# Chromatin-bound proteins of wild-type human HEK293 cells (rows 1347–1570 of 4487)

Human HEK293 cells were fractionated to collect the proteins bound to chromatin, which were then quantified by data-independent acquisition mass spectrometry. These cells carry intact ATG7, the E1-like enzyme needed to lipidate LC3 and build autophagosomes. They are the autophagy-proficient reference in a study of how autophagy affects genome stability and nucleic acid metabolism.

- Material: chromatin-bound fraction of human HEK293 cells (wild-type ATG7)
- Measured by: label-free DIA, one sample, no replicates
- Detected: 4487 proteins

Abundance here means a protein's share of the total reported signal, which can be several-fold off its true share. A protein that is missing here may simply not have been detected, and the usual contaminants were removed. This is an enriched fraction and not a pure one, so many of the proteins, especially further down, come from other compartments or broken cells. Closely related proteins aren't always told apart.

gene	name	share (ppm)	annotated in
TRAF7	E3 ubiquitin-protein ligase TRAF7	58	cytoplasmic vesicle and cytoplasm
SRP68	Signal recognition particle subunit SRP68	58	cytoplasm and nucleus
UBN2	Ubinuclein-2	58	
TTC14	Tetratricopeptide repeat protein 14	58	
UQCRFS1	Cytochrome b-c1 complex subunit Rieske, mitochondrial	58	mitochondrion
HMGXB4	HMG domain-containing protein 4	57	nucleus
MOV10	Helicase MOV-10	57	cytoplasm and p-body
ZNF516	Zinc finger protein 516	57	nucleus
ZFHX4	Zinc finger homeobox protein 4	57	nucleus
NSMCE3	Non-structural maintenance of chromosomes element 3 homolog	57	cytoplasm and nucleus
XPO5	Exportin-5	57	nucleus and cytoplasm
TONSL	Tonsoku-like protein	57	nucleus and chromosome
NACA	Nascent polypeptide-associated complex subunit alpha, muscle-specific form	57	cytoplasm and nucleus
SRPRA	Signal recognition particle receptor subunit alpha	57	endoplasmic reticulum
BAG2	BAG family molecular chaperone regulator 2	57	
ADNP2	Activity-dependent neuroprotector homeobox protein 2	56	nucleus
MBTD1	MBT domain-containing protein 1	56	nucleus and chromosome
IGF2R	Cation-independent mannose-6-phosphate receptor	56	Golgi and endosome membrane
ORC5	Origin recognition complex subunit 5	56	nucleus and chromosome
TRIM33	E3 ubiquitin-protein ligase TRIM33	56	nucleus
JCAD	Junctional cadherin 5-associated protein	56	cell junction and adherens junction
NDUFS8	NADH dehydrogenase [ubiquinone] iron-sulfur protein 8, mitochondrial	56	mitochondrion
MBNL1	Muscleblind-like protein 1	56	nucleus and cytoplasm
ALKBH5	RNA demethylase ALKBH5	55	nucleus
NELFA	Negative elongation factor A	55	nucleus
ATP6V1B2	V-type proton ATPase subunit B, brain isoform	55	apical cell membrane and melanosome
SPCS3	Signal peptidase complex subunit 3	55	endoplasmic reticulum
MAD2L1	Mitotic spindle assembly checkpoint protein MAD2A	55	nucleus and chromosome
MAP7	Ensconsin	55	cytoplasm and perinuclear region
TRPS1	Zinc finger transcription factor Trps1	55	nucleus
ACTC1	Actin, alpha cardiac muscle 1	55	cytoplasm and cytoskeleton
RSBN1L	Lysine-specific demethylase RSBN1L	55	nucleus
ACTR6	Actin-related protein 6	55	cytoplasm and cytoskeleton
SLC12A2	Solute carrier family 12 member 2	55	basolateral cell membrane
PRDX3	Thioredoxin-dependent peroxide reductase, mitochondrial	55	mitochondrion and cytoplasm
NRM	Nurim	54	nucleus
MORF4L2	Mortality factor 4-like protein 2	54	nucleus
SKP1	S-phase kinase-associated protein 1	54	
EIF3E	Eukaryotic translation initiation factor 3 subunit E	54	cytoplasm and nucleus
CWC15	Spliceosome-associated protein CWC15 homolog	54	nucleus
WDR70	WD repeat-containing protein 70	54	
SLTM	SAFB-like transcription modulator	54	nucleus
NSMCE4A	Non-structural maintenance of chromosomes element 4 homolog A	54	nucleus and chromosome
GTF2IRD1	General transcription factor II-I repeat domain-containing protein 1	54	nucleus
ZNF629	Zinc finger protein 629	54	nucleus
ZNF462	Zinc finger protein 462	54	nucleus
AFDN	Afadin	54	cell junction and adherens junction
TOP3A	DNA topoisomerase 3-alpha	54	mitochondrion
KPNA3	Importin subunit alpha-4	54	cytoplasm and nucleus
CKB	Creatine kinase B-type	53	cytoplasm and cytosol
EXOSC6	Exosome complex component MTR3	53	cytoplasm and nucleus
ALDH18A1	Delta-1-pyrroline-5-carboxylate synthase	53	mitochondrion
FOXK2	Forkhead box protein K2	53	nucleus and cytoplasm
INO80E	INO80 complex subunit E	53	nucleus
OSBPL8	Oxysterol-binding protein-related protein 8	53	endoplasmic reticulum and nucleus
DHX57	Putative ATP-dependent RNA helicase DHX57	53	
NNT	NAD(P) transhydrogenase, mitochondrial	53	mitochondrion
TIMELESS	Protein timeless homolog	53	nucleus and chromosome
RAD23B	UV excision repair protein RAD23 homolog B	53	nucleus and cytoplasm
BANP	Protein BANP	53	nucleus and cytoplasm
CWC27	Spliceosome-associated protein CWC27 homolog	53	nucleus
GAN	Gigaxonin	53	cytoplasm and cytoskeleton
CENPU	Centromere protein U	53	cytoplasm and nucleus
RBFOX2	RNA binding protein fox-1 homolog 2	52	nucleus and cytoplasm
SRPRB	Signal recognition particle receptor subunit beta	52	endoplasmic reticulum
IPO5	Importin-5	52	cytoplasm and nucleus
BCL11A	BCL11 transcription factor A	52	cytoplasm and nucleus
ABCC1	Multidrug resistance-associated protein 1	52	cell membrane and basolateral cell membrane
DNAJA1	DnaJ homolog subfamily A member 1	52	membrane and cytoplasm
NDUFA10	NADH dehydrogenase [ubiquinone] 1 alpha subcomplex subunit 10, mitochondrial	52	mitochondrion
ATP5PB	ATP synthase peripheral stalk subunit b, mitochondrial	52	mitochondrion
FARP1	FERM, ARHGEF and pleckstrin domain-containing protein 1	52	cell membrane and synapse
BBX	HMG box transcription factor BBX	52	nucleus
HDGFL3	Hepatoma-derived growth factor-related protein 3	52	nucleus
TRA2B	Transformer-2 protein homolog beta	52	nucleus
PTPRG	Receptor-type tyrosine-protein phosphatase gamma	52	membrane
GPC3	Glypican-3	52	cell membrane
SPATS2L	SPATS2-like protein	52	cytoplasm and nucleus
EEF1B2	Elongation factor 1-beta	51	
CCNH	Cyclin-H	51	nucleus
ASXL2	Putative Polycomb group protein ASXL2	51	nucleus
ZNF740	Zinc finger protein 740	51	nucleus
TBL2	Transducin beta-like protein 2	51	
FMR1	Fragile X messenger ribonucleoprotein 1	51	cytoplasm and cytoplasmic ribonucleoprotein granule
RSRC2	Arginine/serine-rich coiled-coil protein 2	51	
SPECC1	Cytospin-B	51	nucleus and membrane
TRIM26	Tripartite motif-containing protein 26	51	cytoplasm and nucleus
KANSL1	KAT8 regulatory NSL complex subunit 1	51	nucleus and chromosome
SETX	Probable helicase senataxin	51	nucleus and nucleoplasm
SRP72	Signal recognition particle subunit SRP72	51	cytoplasm and endoplasmic reticulum
TEFM	Transcription elongation factor, mitochondrial	51	mitochondrion
TUBG1	Tubulin gamma-1 chain	51	cytoplasm and cytoskeleton
ATP6V0D1	V-type proton ATPase subunit d 1	50	membrane and lysosome
FKBP3	Peptidyl-prolyl cis-trans isomerase FKBP3	50	nucleus
TJP2	Tight junction protein 2	50	cell junction and adherens junction
DAP3	Small ribosomal subunit protein mS29	50	mitochondrion
HIC2	Hypermethylated in cancer 2 protein	50	nucleus
C2orf49	Ashwin	50	nucleus
EEF1E1	Eukaryotic translation elongation factor 1 epsilon-1	50	cytoplasm and cytosol
TIMM8A	Mitochondrial import inner membrane translocase subunit Tim8 A	50	mitochondrion
POM121	Nuclear envelope pore membrane protein POM 121	50	nucleus and nuclear pore complex
POM121C	Nuclear envelope pore membrane protein POM 121C	50	nucleus and nuclear pore complex
ATP5MF	ATP synthase F(0) complex subunit f, mitochondrial	50	mitochondrion
POLR2J	DNA-directed RNA polymerase II subunit RPB11-a	50	nucleus
CAPZA2	F-actin-capping protein subunit alpha-2	50	
TBL1XR1	F-box-like/WD repeat-containing protein TBL1XR1	50	nucleus
INTS2	Integrator complex subunit 2	50	nucleus and cytoplasm
ZC3H18	Zinc finger CCCH domain-containing protein 18	50	nucleus
TAF7	Transcription initiation factor TFIID subunit 7	50	nucleus
ARRB2	Beta-arrestin-2	49	cytoplasm and nucleus
GNA11	Guanine nucleotide-binding protein subunit alpha-11	49	cell membrane and cytoplasm
ATP5PD	ATP synthase peripheral stalk subunit d, mitochondrial	49	mitochondrion
MRPL53	Large ribosomal subunit protein mL53	49	mitochondrion
MED17	Mediator of RNA polymerase II transcription subunit 17	49	nucleus
NDUFA5	NADH dehydrogenase [ubiquinone] 1 alpha subcomplex subunit 5	49	mitochondrion
RAP1B	Ras-related protein Rap-1b	49	cell membrane and cytoplasm
RAP1BL	Ras-related protein Rap-1b-like protein	49	cell membrane and cytoplasm
ABCD3	ATP-binding cassette sub-family D member 3	49	peroxisome
ZCCHC9	Zinc finger CCHC domain-containing protein 9	49	nucleus and nucleolus
SRP54	Signal recognition particle subunit SRP54	49	nucleus and cytoplasm
PRDM10	PR domain zinc finger protein 10	49	nucleus
SCAF4	SR-related and CTD-associated factor 4	48	nucleus
PAXIP1	PAX-interacting protein 1	48	nucleus and chromosome
BIRC5	Baculoviral IAP repeat-containing protein 5	48	cytoplasm and nucleus
FAF2	FAS-associated factor 2	48	cytoplasm and lipid droplet
PHC3	Polyhomeotic-like protein 3	48	nucleus
NTHL1	Endonuclease III-like protein 1	48	nucleus and mitochondrion
ARPC5L	Actin-related protein 2/3 complex subunit 5-like protein	48	cytoplasm and cytoskeleton
EMSY	BRCA2-interacting transcriptional repressor EMSY	48	nucleus
ZNF281	Zinc finger protein 281	48	nucleus
PHF23	PHD finger protein 23	48	nucleus and cytoplasm
ELAVL2	ELAV-like protein 2	48	
XRN1	5'-3' exoribonuclease 1	48	cytoplasm
SLIRP	SRA stem-loop-interacting RNA-binding protein, mitochondrial	48	mitochondrion and nucleus
MED13	Mediator of RNA polymerase II transcription subunit 13	48	nucleus
MTPAP	Poly(A) RNA polymerase, mitochondrial	48	cytoplasm and mitochondrion
SKI	Ski oncogene	48	nucleus
HCFC2	Host cell factor 2	48	cytoplasm and nucleus
MAP4K4	Mitogen-activated protein kinase kinase kinase kinase 4	48	cytoplasm
PHC1	Polyhomeotic-like protein 1	47	nucleus
FBXO11	F-box only protein 11	47	nucleus and chromosome
GRSF1	G-rich sequence factor 1	47	mitochondrion and cytoplasm
PRKAR2A	cAMP-dependent protein kinase type II-alpha regulatory subunit	47	cytoplasm and cell membrane
SLU7	Pre-mRNA-splicing factor SLU7	47	nucleus and cytoplasm
ENTR1	Endosome-associated-trafficking regulator 1	47	cytoplasm and early endosome
TTF1	Transcription termination factor 1	47	nucleus and nucleolus
ZNF593	Zinc finger protein 593	47	nucleus and nucleolus
MTHFD1	C-1-tetrahydrofolate synthase, cytoplasmic	47	cytoplasm
RAD18	E3 ubiquitin-protein ligase RAD18	47	nucleus and cytoplasm
RAB7A	Ras-related protein Rab-7a	47	cytoplasmic vesicle and phagosome membrane
NDUFB3	NADH dehydrogenase [ubiquinone] 1 beta subcomplex subunit 3	47	mitochondrion
YWHAB	14-3-3 protein beta/alpha	47	cytoplasm and melanosome
MED16	Mediator of RNA polymerase II transcription subunit 16	47	nucleus
SIPA1L1	Signal-induced proliferation-associated 1-like protein 1	46	cytoplasm and cytoskeleton
UBAP2L	Ubiquitin-associated protein 2-like	46	nucleus and chromosome
PREB	Guanine nucleotide-exchange factor SEC12	46	endoplasmic reticulum and nucleus
DDX31	ATP-dependent DNA helicase DDX31	46	nucleus and nucleolus
SETDB1	Histone-lysine N-methyltransferase SETDB1	46	nucleus and cytoplasm
MORC3	MORC family CW-type zinc finger protein 3	46	nucleus and nucleoplasm
MAP7D2	MAP7 domain-containing protein 2	46	cytoplasm and cytoskeleton
SETD1A	Histone-lysine N-methyltransferase SETD1A	46	nucleus and chromosome
SNX9	Sorting nexin-9	46	cytoplasmic vesicle membrane and cell membrane
ZMYM1	Zinc finger MYM-type protein 1	46	nucleus
SLIT2	Slit homolog 2 protein	46	secreted
HOXA10	Homeobox protein Hox-A10	46	nucleus
MSL3	MSL complex subunit 3	46	nucleus
ZNF148	Zinc finger protein 148	46	nucleus
SYF2	Pre-mRNA-splicing factor SYF2	46	nucleus
EPC2	Enhancer of polycomb homolog 2	46	nucleus
MED15	Mediator of RNA polymerase II transcription subunit 15	46	cytoplasm and nucleus
BCCIP	BRCA2 and CDKN1A-interacting protein	46	nucleus and cytoplasm
ESYT1	Extended synaptotagmin-1	46	endoplasmic reticulum and cell membrane
INO80	Chromatin-remodeling ATPase INO80	45	cytoplasm and nucleus
CACTIN	Splicing factor Cactin	45	nucleus and cytoplasm
HLTF	Helicase-like transcription factor	45	cytoplasm and nucleus
MECOM	Histone-lysine N-methyltransferase MECOM	45	nucleus and cytoplasm
NDUFS7	NADH dehydrogenase [ubiquinone] iron-sulfur protein 7, mitochondrial	45	mitochondrion
EIF3G	Eukaryotic translation initiation factor 3 subunit G	45	cytoplasm and nucleus
SDHB	Succinate dehydrogenase [ubiquinone] iron-sulfur subunit, mitochondrial	45	mitochondrion
AKAP1	A-kinase anchor protein 1, mitochondrial	45	mitochondrion
RNPC3	RNA-binding region-containing protein 3	45	nucleus
ZC3H4	Zinc finger CCCH domain-containing protein 4	45	chromosome
ZHX2	Zinc fingers and homeoboxes protein 2	45	nucleus
BRWD1	Bromodomain and WD repeat-containing protein 1	45	cytoplasm and nucleus
FXR2	RNA-binding protein FXR2	44	cytoplasm and cytoplasmic ribonucleoprotein granule
ZIC2	Zinc finger protein ZIC 2	44	nucleus and cytoplasm
TOMM70	Mitochondrial import receptor subunit TOM70	44	mitochondrion
DUSP11	RNA/RNP complex-1-interacting phosphatase	44	nucleus
ARPC1A	Actin-related protein 2/3 complex subunit 1A	44	cytoplasm and cytoskeleton
POLD2	DNA polymerase delta subunit 2	44	nucleus
SNTB2	Beta-2-syntrophin	44	membrane and cytoplasmic vesicle
TOP1MT	DNA topoisomerase I, mitochondrial	44	mitochondrion
PWWP2A	PWWP domain-containing protein 2A	44	nucleus
PKM	Pyruvate kinase PKM	44	cytoplasm and nucleus
TADA2B	Transcriptional adapter 2-beta	44	nucleus
YEATS4	YEATS domain-containing protein 4	44	nucleus
MYH14	Myosin-14	44	
KPNA6	Importin subunit alpha-7	44	
CSNK1A1	Casein kinase I isoform alpha	44	cytoplasm and cytoskeleton
RCOR3	REST corepressor 3	44	nucleus
ELL	RNA polymerase II elongation factor ELL	44	nucleus and cajal body
EIF5	Eukaryotic translation initiation factor 5	43	cytoplasm
TIMM50	Mitochondrial import inner membrane translocase subunit TIM50	43	mitochondrion and nucleus
FMNL2	Formin-like protein 2	43	cytoplasm
ELOC	Elongin-C	43	nucleus
PKP2	Plakophilin-2	43	nucleus and cell junction
SLX4	Structure-specific endonuclease subunit SLX4	43	nucleus
AP2A2	AP-2 complex subunit alpha-2	43	cell membrane and membrane
EPHA7	Ephrin type-A receptor 7	43	cell membrane
ZNF768	Zinc finger protein 768	43	nucleus and chromosome
EFR3A	Protein EFR3 homolog A	43	cell membrane and cytoplasm
ING3	Inhibitor of growth protein 3	43	nucleus
BCKDK	Branched-chain alpha-ketoacid dehydrogenase kinase	43	mitochondrion
PDCD6	Programmed cell death protein 6	43	endoplasmic reticulum and cytoplasmic vesicle
YWHAQ	14-3-3 protein theta	43	cytoplasm
BICRA	BRD4-interacting chromatin-remodeling complex-associated protein	43	nucleus
CTNNA2	Catenin alpha-2	43	cell membrane and cytoplasm
UBP1	Upstream-binding protein 1	43	nucleus
RMDN3	Regulator of microtubule dynamics protein 3	43	mitochondrion and cytoplasm
POU3F2	POU domain, class 3, transcription factor 2	43	nucleus
MYCBP2	E3 ubiquitin-protein ligase MYCBP2	43	nucleus and cell projection
PTCD3	Small ribosomal subunit protein mS39	43	mitochondrion
KANSL3	KAT8 regulatory NSL complex subunit 3	42	nucleus and mitochondrion
CCNB2	G2/mitotic-specific cyclin-B2	42	